BT_2570 – Glutamate decarboxylase, Bacteroides thetaiotaomicron [Q8A4M9]

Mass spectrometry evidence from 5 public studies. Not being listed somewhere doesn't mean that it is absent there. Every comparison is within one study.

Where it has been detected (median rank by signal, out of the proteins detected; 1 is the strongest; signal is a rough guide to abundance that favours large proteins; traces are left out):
- cultured cells — rank 78 of 1900 (4 studies, 15 to 250)
- cultured cells (Bacteroides thetaiotaomicron with Agathobacter rectalis) — rank 150 of 2000 (1 study)

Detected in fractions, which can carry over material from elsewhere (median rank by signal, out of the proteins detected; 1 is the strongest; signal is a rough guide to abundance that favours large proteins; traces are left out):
- cultured cells, membranes — rank 740 of 3200 (1 study)

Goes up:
- Bacteroides thetaiotaomicron grown anaerobically in mGAM medium | co-culture with Agathobacter rectalis vs mono-culture | 1.6x (n=4)
- whole cells of Bacteroides thetaiotaomicron VPI-5482 | BT1221 (G6PDH) deletion vs wild type | 21x (n=6)
- whole cells of Bacteroides thetaiotaomicron VPI-5482 | rokA (glucokinase) deletion vs wild type | 16x (n=5)
- whole cells of Bacteroides thetaiotaomicron VPI-5482 | rokA deletion in ppGpp0 background vs ppGpp0 alone | 7.8x (n=6)

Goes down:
- total membrane fraction of Bacteroides thetaiotaomicron VPI-5482 cultured anaerobically in rich medium | bamH deletion vs wild type | 1.6x (n=3)
- whole cells of Bacteroides thetaiotaomicron VPI-5482 | ppGpp0 in rokA deletion vs rokA deletion alone | 1.8x (n=5)